# Pappalysin-1 (PAPPA) in Homo sapiens [Q13219]

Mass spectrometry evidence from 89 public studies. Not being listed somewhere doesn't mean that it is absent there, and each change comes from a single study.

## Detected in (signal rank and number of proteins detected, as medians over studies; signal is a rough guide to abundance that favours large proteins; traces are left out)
* inner annulus fibrosus	rank 240 of 970 (1 study)
* NP/inner annulus fibrosus	rank 460 of 990 (1 study)
* placental villi (Homo sapiens with Zika virus)	rank 880 of 3200 (1 study)
* placental villi	rank 920 of 3200 (1 study)
* astrocytes (Homo sapiens with Severe acute respiratory syndrome coronavirus 2)	rank 1400 of 5600 (1 study)
* astrocytes	rank 1400 of 5600 (1 study)
* astrocytes (Homo sapiens with Human immunodeficiency virus 1 with Severe acute respiratory syndrome coronavirus 2)	rank 1500 of 5600 (1 study)
* placenta	rank 970 of 2000 (2 studies, 720 to 1200)
* alveolar type 2 epithelial cells	rank 1100 of 2600 (1 study)
* lentoid bodies	rank 2400 of 8700 (1 study)
* amniotic fluid	rank 1100 of 1800 (1 study)
* coronary artery smooth muscle cells	rank 1700 of 3800 (1 study)
* amnion	rank 1300 of 2100 (1 study)
* thoracic aorta	rank 2400 of 6800 (1 study)
* valve interstitial cells	rank 2600 of 7600 (1 study)
* 3D bone model	rank 1700 of 3300 (1 study)
* placenta barrier model	rank 2600 of 7000 (1 study)
* Ewing sarcoma cells	rank 2800 of 7300 (1 study)
* A549 cells (Homo sapiens with Simian adenovirus Y25 with Severe acute respiratory syndrome coronavirus 2)	rank 2700 of 6400 (1 study)
* hepatic stellate cells	rank 2800 of 6400 (1 study)
* iPSC-derived endothelial cells	rank 2900 of 6700 (1 study)
* A549 cells	rank 2900 of 6200 (5 studies, 2600 to 5000)
* dermal fibroblasts	rank 3100 of 5800 (2 studies, 2500 to 3700)
* cholangiocytes	rank 3600 of 7500 (1 study)
* soleus muscle	rank 3300 of 5800 (1 study)
* mesangial cells	rank 4100 of 6800 (1 study)
* A549 cells (Homo sapiens with Influenza A virus)	rank 3900 of 5600 (1 study)
* HT-1080 cells	rank 4900 of 8900 (1 study)
* cardiac organoids	rank 4300 of 6600 (1 study)
* mesenchymal stem cells	rank 4300 of 6300 (1 study)
* iPSC-derived cardiomyocytes	rank 4300 of 6500 (1 study)
* induced neurons	rank 5100 of 7600 (1 study)
* iPSC-derived macrophages	rank 6100 of 9100 (1 study)
* embryoid bodies	rank 6100 of 9000 (1 study)
* embryonic stem cells	rank 6200 of 8900 (1 study)

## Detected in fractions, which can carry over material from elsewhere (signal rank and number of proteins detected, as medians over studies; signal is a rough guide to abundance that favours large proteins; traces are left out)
* A549 cells, culture medium	rank 61 of 1400 (3 studies, 60 to 440)
* mesenchymal stromal cells, extracellular vesicles	rank 110 of 2200 (1 study)
* breast fibroblasts, extracellular vesicles	rank 85 of 1100 (1 study)
* mesenchymal stem cells, culture medium	rank 89 of 950 (1 study)
* vascular smooth muscle cells, extracellular vesicles	rank 79 of 740 (1 study)
* amniotic mesenchymal stem cells, culture medium	rank 93 of 970 (1 study)
* cardiac progenitor cells, extracellular vesicles	rank 98 of 960 (2 studies, 49 to 150)
* stem cells from human exfoliated deciduous teeth, culture medium	rank 180 of 2100 (1 study)
* HS-5 cells, culture medium	rank 190 of 1900 (1 study)
* bone marrow mesenchymal stem cells, culture medium	rank 140 of 870 (1 study)
* endometrial stromal cells, culture medium	rank 140 of 620 (1 study)
* adipose-derived mesenchymal stromal cells, culture medium	rank 360 of 3700 (2 studies, 170 to 550)
* HUVEC, culture medium	rank 380 of 3100 (1 study)
* fibroblasts, culture medium	rank 230 of 970 (2 studies, 140 to 310)
* pancreatic stellate cells, culture medium	rank 380 of 2100 (1 study)
* engineered vascular tissue, ECM-enriched extract (guanidine)	rank 750 of 7800 (1 study)
* ASC52telo cells, extracellular vesicles	rank 550 of 3700 (1 study)
* cancer-associated fibroblasts, culture medium	rank 620 of 4100 (1 study)
* engineered vascular tissue, soluble extract	rank 930 of 8100 (1 study)
* MDA-MB-231 cells, culture medium	rank 760 of 3000 (1 study)
* A549 cells, early endosomes (Homo sapiens with Influenza A virus)	rank 1300 of 7400 (1 study)
* iPSC-derived cardiac fibroblast matrix, decellularized extracellular matrix	rank 1700 of 5700 (1 study)
* A549 cells, late endosomes (Homo sapiens with Influenza A virus)	rank 2100 of 7200 (1 study)

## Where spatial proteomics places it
* nucleus (UniProt gives secreted)	NCI-H1975 cells, NCI-H2009 cells
* endoplasmic reticulum (UniProt gives secreted)	A549 cells

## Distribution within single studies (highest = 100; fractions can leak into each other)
* iPSC-derived endothelial cells 100
* fractions of trophectoderm stem cells: extracellular vesicles 100, nanovesicles 18, whole 10
* cancer-associated fibroblasts culture medium 100, lung cancer cell lines culture medium 48, colorectal cancer cell lines culture medium 41, pancreatic cancer cell lines culture medium 34

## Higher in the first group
* 6 Gy irradiation (48 h) vs untreated, in PBRM1 knockout cells, in human 1BR3-hTERT immortalized fibroblasts: 6.8-fold (n=2)
* bleomycin (60 ug/mL, 72 h) vs DMSO control, in human A549 lung adenocarcinoma cells: 1.5-fold (n=5)
* cisplatin vs dimethylformamide vehicle, in human A549 lung carcinoma cells: 1.5-fold (n=5)
* IFN-beta deltaS13 10x vs mock, in human A549 lung epithelial cells carrying an ISG15-promoter Renilla reporter (AIR cells): 1.7-fold (n=3)
* 3D culture vs 2D adherent culture, control shGFP cells, in human A673 Ewing sarcoma cells: 1.4-fold (n=3)
* about 31-33 weeks vs about 20 weeks of gestation, in albumin-depleted amniotic fluid from pregnant women: 2.9-fold (n=7)
* term vs second trimester gestation, in extracellular vesicles isolated from human amniotic fluid: 54-fold (n=6)
* third trimester vs first trimester, unassisted conception, in blood plasma of women with a live birth after infertility: 100-fold (n=4)
* delivery vs third trimester of pregnancy, in serum from mothers in a mother-infant cohort: 2.1-fold (n=22)
* wild-type anastellin (30 µM, 24 h) vs untreated, in conditioned basal media from primary human coronary artery smooth muscle cells: 2.1-fold (n=3)
* L37AY40A mutant anastellin (30 µM, 24 h) vs untreated, in conditioned basal media from primary human coronary artery smooth muscle cells: 2.2-fold (n=3)
* STM METTL3 inhibitor vs DMSO, in cultured human cells: 1.5-fold (n=4)
* replicative senescent vs proliferative, both ATP-supplemented, in NP-40-soluble fraction of human IMR90 lung fibroblasts: 1.6-fold (n=4)
* replicative senescent vs proliferative, in total lysate of human IMR90 lung fibroblasts: 2.3-fold (n=4)
* Inflachromene (5 days) vs untreated, in proliferative early-passage human IMR90 lung fibroblasts: 1.6-fold (n=3)
* DMAG-17 (3 days) vs untreated, in proliferative early-passage human IMR90 lung fibroblasts: 3.7-fold (n=3)
* serum starvation (0.01% FBS, 1 day) vs complete medium, in proliferative early-passage human IMR90 lung fibroblasts: 4.1-fold (n=3)
* iPSC-derived endothelial cells (day 21) vs undifferentiated iPSCs, in human iPSC-derived endothelial cells vs human induced pluripotent stem cells: quantified only in iEC (n=3)
* palbociclib (7 days) vs DMSO, in serum-free culture medium of human MDA-MB-231 breast cancer cells: 1.4-fold (n=3)
* late-stage vs early-stage model, in bioprinted 3D vascularized placenta barrier tissue models made from primary human trophoblasts and stroma cells: 4.6-fold (n=3)
* IL-1β priming vs unprimed, in conditioned medium of placenta-derived mesenchymal stromal cells from human donors: 3-fold (n=3)
* aging vs control, in human WI-38 fibroblast cells: 2-fold

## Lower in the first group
* influenza A virus infection (18 h) vs mock, in human A549 cells: 1.7-fold (n=3)
* SARS-CoV-2 infection (24 h) vs uninfected, in human A549-ACE2 cells: 2.8-fold (n=2)
* HSL siRNA knockdown vs control GFP siRNA, in conditioned medium of human adipocytes differentiated in culture from adipose-derived stem cells: 1.8-fold (n=8)
* 3 months postpartum vs third trimester of pregnancy, in serum from mothers in a mother-infant cohort: 7.8-fold (n=22)
* CHIR99021 vs untreated, in concentrated conditioned medium of human bone marrow-derived multipotent stromal cells cultured in serum-free medium: 1.6-fold (n=4)
* CHIR99021 plus IFN-gamma vs untreated, in concentrated conditioned medium of human bone marrow-derived multipotent stromal cells cultured in serum-free medium: 1.9-fold (n=4)
* triple-negative breast tumor vs matched adjacent non-tumor tissue, in surgically resected breast tissue from patients with triple-negative breast cancer: 1.8-fold (n=9)
* iPSC 201B7 vs parental dermal fibroblasts, in human induced pluripotent stem cells 201B7 vs human dermal fibroblasts HDF1388 in culture: quantified only in Fibroblasts (n=3)
* large cell carcinoma vs adenocarcinoma, in early-stage non-small cell lung cancer tumours: 1.5-fold (n=22)
* PDGFB vs DMSO, in conditioned medium of human pancreatic stellate cells: 1.7-fold (n=3)
* SHP099 vs DMSO, in conditioned medium of human pancreatic stellate cells: 1.7-fold (n=3)
* rosiglitazone vs DMSO (4 days), in in vitro differentiated human SGBS adipocytes: 2.1-fold (n=4)
* rosiglitazone vs DMSO (8 days), in in vitro differentiated human SGBS adipocytes: 2-fold (n=3)
* 10 µM TBBPA vs DMSO (8 days), in in vitro differentiated human SGBS adipocytes: 1.7-fold (n=4)
* 10 µM TBBPS vs DMSO (8 days), in in vitro differentiated human SGBS adipocytes: 1.8-fold (n=4)

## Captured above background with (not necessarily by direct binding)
* HA-calnexin pull-down vs HA tag alone, mock-infected, in anti-HA pull-downs from human A549 cells constitutively expressing HA-tagged proteins: 23-fold (n=4)
* HA-SARS-CoV ORF8 pull-down vs control pull-down, in anti-HA pull-downs from human A549 cells expressing HA-tagged viral proteins: quantified only in SARS ORF8 (n=4)
* nanoparticle set A enrichment vs no nanoparticles, in human cerebrospinal fluid peptides in the flow-through of mixed-mode anion exchange glycopeptide enrichment: quantified only in Nanoparticle A (n=2)

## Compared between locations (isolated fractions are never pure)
* late vs early endosomes, infected without amphotericin B, in Homo sapiens A549 cells: 1.9-fold lower (n=3)
* amniotic mesenchymal stem cell medium vs amniotic epithelial cell medium, in Homo sapiens culture medium: 91-fold higher (n=3)
* heparin cation exchange peak vs protein extract, in guanidine-HCl extracts of thoracic aortic aneurysm tissue from patients: 14-fold higher (n=4)
* CAF secretome vs colorectal cancer cell secretome, in Homo sapiens culture medium: 2.2-fold higher (n=9)
* P1 subpopulation vs unfractionated bulk sEVs, in Homo sapiens cardiac progenitor cells extracellular vesicles: 3.6-fold lower (n=4)
* P2 subpopulation vs unfractionated bulk sEVs, in Homo sapiens cardiac progenitor cells extracellular vesicles: 3.4-fold lower (n=4)
* hepatic stellate cells vs hepatocytes, in Homo sapiens: quantified only in Stellate cells (n=3)
* extracellular vesicles vs whole cell lysate, in Homo sapiens trophectoderm stem cells: 10-fold higher (n=6)